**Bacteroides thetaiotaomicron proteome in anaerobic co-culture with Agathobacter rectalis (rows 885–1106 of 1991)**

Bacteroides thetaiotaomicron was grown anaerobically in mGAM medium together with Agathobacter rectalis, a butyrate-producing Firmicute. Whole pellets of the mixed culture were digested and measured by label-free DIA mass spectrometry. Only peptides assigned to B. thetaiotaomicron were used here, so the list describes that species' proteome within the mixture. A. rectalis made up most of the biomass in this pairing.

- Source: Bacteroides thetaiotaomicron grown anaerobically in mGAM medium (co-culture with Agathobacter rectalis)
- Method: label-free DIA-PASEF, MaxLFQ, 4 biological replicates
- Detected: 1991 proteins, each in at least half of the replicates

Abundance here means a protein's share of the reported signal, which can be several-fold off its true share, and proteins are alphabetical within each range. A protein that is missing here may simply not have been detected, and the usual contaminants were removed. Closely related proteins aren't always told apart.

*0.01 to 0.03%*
symbol	description
argR	Arginine repressor
BT_0083	RiboL-PSP-HEPN domain-containing protein
BT_0134	DUF3037 domain-containing protein
BT_0186	Thiol:disulfide interchange protein dsbD
BT_0245	ATP-dependent exonuclease sbcC
BT_0251	Dolichol-phosphate mannosyltransferase
BT_0333	4Fe-4S ferredoxin, iron-sulfur binding protein
BT_0417	Putative carbohydrate metabolism domain-containing protein
BT_0421	Tetratricopeptide repeat (TPR) family protein
BT_0486	Altronate hydrolase
BT_0532	Anthranilate synthase component 1
BT_0555	Amidophosphoribosyltransferase
BT_0569	Acylhydrolase
BT_0571	Phenylacetate-coenzyme A ligase
BT_0577	LysM-repeat protein
BT_0578	UvrABC system protein A
BT_0591	DUF3078 domain-containing protein
BT_0603	Polysaccharide pyruvyl transferase domain-containing protein
BT_0646	Outer membrane protein beta-barrel domain-containing protein
BT_0647	Thiamine phosphate pyrophosphorylase
BT_0694	ABC transporter, ATP-binding protein
BT_0700	GTP pyrophosphokinase
BT_0712	ATP synthase epsilon chain
BT_0774	Conserved protein with a conserved patatin-like phospholipase domain
BT_0804	Carbon-nitrogen hydrolase
BT_0811	tRNA/rRNA methyltransferase
BT_0819	DUF6965 domain-containing protein
BT_0822	Metallo-beta-lactamase superfamily hydrolase
BT_0903	BatE, TRP domain containing protein
BT_1016	Conserved protein with a conserved patatin-like phospholipase domain
BT_1032	Alpha-1,2-mannosidase family protein
BT_1038	Secreted endoglycosidase
BT_1045	Concanavalin A-like lectin/glucanase
BT_1058	histidine kinase
BT_1059	UDP-glucuronate decarboxylase
BT_1069	Uncharacterized protein
BT_1084	DUF4923 domain-containing protein
BT_1115	Aldo/keto reductase
BT_1151	DUF1015 domain-containing protein
BT_1234	Cyclic nucleotide-binding domain-containing protein
BT_1240	Leucine-rich repeat domain-containing protein
BT_1296	V-type ATP synthase subunit I
BT_1335	Dihydrofolate synthase/folylpolyglutamate synthase
BT_1336	Translation initiation inhibitor
BT_1338	dTDP-4-dehydrorhamnose 3,5-epimerase
BT_1342	UDP-glucuronic acid epimerase
BT_1346	Capsule biosynthesis protein capA
BT_1376	ATP-binding protein involved in cell division
BT_1382	Protease
BT_1393	4-carboxymuconolactone decarboxylase
BT_1408	Tricorn protease homolog
BT_1414	Alginate export domain-containing protein
BT_1428	ABM domain-containing protein
BT_1440	SusC homolog
BT_1443	8-amino-7-oxononanoate synthase
BT_1476	Aspartate aminotransferase
BT_1484	AAA-ATPase-like domain-containing protein
BT_1536	ABC transporter permease
BT_1552	SusC homolog
BT_1554	Alanine dehydrogenase
BT_1578	Metal dependent hydrolase
BT_1582	Methyltransferase
BT_1642	AAA-ATPase-like domain-containing protein
BT_1665	DUF4286 family protein
BT_1680	NADH dehydrogenase/NAD(P)H nitroreductase
BT_1694	Transporter, AcrB/D/F family
BT_1727	Transmembrane sensor
BT_1730	dTDP-4-dehydrorhamnose reductase
BT_1737	Secreted protein
BT_1739	UvrABC system protein A
BT_1760	beta-fructofuranosidase
BT_1761	DUF4960 domain-containing protein
BT_1798	DUF4925 domain-containing protein
BT_1838	Alanyl dipeptidyl peptidase
BT_1845	DNA alkylation repair protein
BT_1851	TPR-repeat-containing protein
BT_1908	DUF3829 domain-containing protein
BT_1956	Cell surface protein
BT_1971	Catalase
BT_1974	Metallopeptidase family M24, putative Xaa-Pro dipeptidase
BT_1976a	Lipoprotein
BT_2001	Zinc metalloprotease
BT_2007	Gcp-like domain-containing protein
BT_2018	Phosphoesterase
BT_2041	Bacterial Ig-like domain (Group 2)
BT_2049	Transcriptional regulator
BT_2058	Isoprenyl synthetase
BT_2075	Acyl-ACP thioesterase
BT_2086	Choloylglycine hydrolase
BT_2123	Glycerol-3-phosphate dehydrogenase
BT_2127	Beta-phosphoglucomutase
BT_2134	HD superfamily hydrolase
BT_2153	Fe-S oxidoreductase
BT_2164	MarR family transcriptional regulator
BT_2166	histidine kinase
BT_2170	Lipoprotein
BT_2212	Magnesium chelatase, subunit I, putative ATPase
BT_2269	SusD homolog
BT_2274	Uncharacterized protein
BT_2360	Transcriptional regulator
BT_2412	Collagenase
BT_2439	beta-N-acetylhexosaminidase
BT_2440	5'-nucleotidase
BT_2479	Iron-regulated protein A
BT_2497	Membrane fusion efflux protein
BT_2542	Haloacid dehalogenase-like hydrolase
BT_2549	Carboxypeptidase
BT_2626	SusC homolog
BT_2629	Alpha-1,2-mannosidase
BT_2667	Biopolymer transporter ExbD
BT_2668	MotA/TolQ/ExbB proton channel
BT_2685	Uncharacterized protein
BT_2753	Transmembrane protein
BT_2760	Corrinoid adenosyltransferase
BT_2782	Long-chain-fatty-acid--CoA ligase
BT_2810	Metallophosphoesterase
BT_2834	Peptidyl-dipeptidase
BT_2899	Uncharacterized protein
BT_3003	Toll-Interleukin receptor
BT_3071	Thioesterase family-like protein
BT_3072	Collagenase
BT_3073	tRNA-dihydrouridine synthase
BT_3165	tRNA/rRNA methyltransferase
BT_3186	Dihydrolipoyl dehydrogenase
BT_3236	DUF4302 domain-containing protein
BT_3239	SusC homolog
BT_3256	Serine acetyltransferase
BT_3303	DEAD-box ATP-dependent RNA helicase RhpA
BT_3306	Sugar isomerase
BT_3310	SusC homolog
BT_3311	SusD homolog
BT_3314	Thermostable beta-glucosidase B
BT_3336	UDP-N-acetylglucosamine acetyltransferase
BT_3342	DUF3108 domain-containing protein
BT_3343	Phenylacetic acid degradation protein
BT_3364	Tyrosine protein kinase, active site
BT_3374	Carbamoyl-phosphate-synthetase
BT_3382	DUF5722 domain-containing protein
BT_3442	Uncharacterized protein
BT_3490	ATPase
BT_3622	Glycoside transferase family 2
BT_3725	Outer membrane protein
BT_3728	Riboflavin biosynthesis protein RibD
BT_3761	N-acetyltransferase domain-containing protein
BT_3789	SusD homolog
BT_3819	PSP1 C-terminal domain-containing protein
BT_3820	DNA polymerase III, delta subunit
BT_3839	ABC transporter ATP-binding protein
BT_3849	Organic solvent tolerance-like N-terminal domain-containing protein
BT_3883	2-hydroxyhepta-2,4-diene-1,7-dioate isomerase
BT_3885	Phosphohydrolase, Icc family
BT_3889	Subtilisin-like serine protease
BT_3933	Chorismate mutase/prephenate dehydratase (TyrA)
BT_3962	Glycoside hydrolase family 92
BT_3965	Alpha-1,2-mannosidase
BT_3974	AraC-family regulatory protein
BT_3984	SusD homolog
BT_3986	Patatin-like protein
BT_3998	GTP pyrophosphokinase
BT_4052	ABC transporter ATP-binding protein
BT_4063	NADH dehydrogenase I, chain I
BT_4091	Sialic acid-specific 9-O-acetylesterase
BT_4193	Dipeptidyl peptidase IV
BT_4300	Transcription regulator, CRP family
BT_4327	DUF4836 family protein
BT_4332	3'-5' exonuclease-like protein
BT_4333	DUF5063 domain-containing protein
BT_4334	FtsK/SpoIIIE family protein
BT_4338	CRP family transcriptional regulator with cAMP-binding domain
BT_4339	Glutamine synthetase
BT_4342	RNA-directed DNA polymerase
BT_4363	Alkaline phosphatase
BT_4410	Heparinase II/III-like C-terminal domain-containing protein
BT_4487	Membrane-bound lytic murein transglycosylase
BT_4506	Acetyltransferase
BT_4530	ATP-dependent DNA helicase recG
BT_4531	ABC-three component systems C-terminal domain-containing protein
BT_4535	Type I restriction enzyme endonuclease subunit
BT_4538	site-specific DNA-methyltransferase (adenine-specific)
BT_4540	Type I restriction enzyme MjaXP specificity protein
BT_4557	Uncharacterized protein
BT_4587	RNA-binding S4 domain-containing protein
BT_4630	HTH domain-containing protein
BT_4698	DUF488 family protein
BT_4737	Pyruvate formate-lyase-activating enzyme
BT_4756	Uncharacterized protein
BT_p548201	Uncharacterized protein
BT_p548235	Fido domain-containing protein
cutC	PF03932 family protein CutC
dtd	D-aminoacyl-tRNA deacylase
fabH1	Beta-ketoacyl-[acyl-carrier-protein] synthase III 1
hcp	Hydroxylamine reductase
hisF	Imidazole glycerol phosphate synthase subunit HisF
hisH	Imidazole glycerol phosphate synthase subunit HisH
hsdM	Type I restriction enzyme BthVORF4518P methylase subunit
ispF	2-C-methyl-D-erythritol 2,4-cyclodiphosphate synthase
ispG	4-hydroxy-3-methylbut-2-en-1-yl diphosphate synthase (flavodoxin)
ispH	4-hydroxy-3-methylbut-2-enyl diphosphate reductase
lepA	Elongation factor 4
ligA	DNA ligase
lipA	Lipoyl synthase
menD	2-succinyl-5-enolpyruvyl-6-hydroxy-3-cyclohexene-1-carboxylate synthase
miaB	tRNA-2-methylthio-N(6)-dimethylallyladenosine synthase
mnmG	tRNA uridine 5-carboxymethylaminomethyl modification enzyme MnmG
murQ	N-acetylmuramic acid 6-phosphate etherase
mutS	DNA mismatch repair protein MutS
nnrD	Bifunctional NAD(P)H-hydrate repair enzyme
polA	DNA polymerase I
proA	Gamma-glutamyl phosphate reductase
proB	Glutamate 5-kinase
proC	Pyrroline-5-carboxylate reductase
purE	N5-carboxyaminoimidazole ribonucleotide mutase
radA	DNA repair protein RadA
rex	Redox-sensing transcriptional repressor Rex
ribH	6,7-dimethyl-8-ribityllumazine synthase
rsfS	Ribosomal silencing factor RsfS
ruvB	Holliday junction branch migration complex subunit RuvB
sucC	Succinate--CoA ligase [ADP-forming] subunit beta
thiC	Phosphomethylpyrimidine synthase
thyA	Thymidylate synthase
trmB	tRNA (guanine-N(7)-)-methyltransferase
trpB	Tryptophan synthase beta chain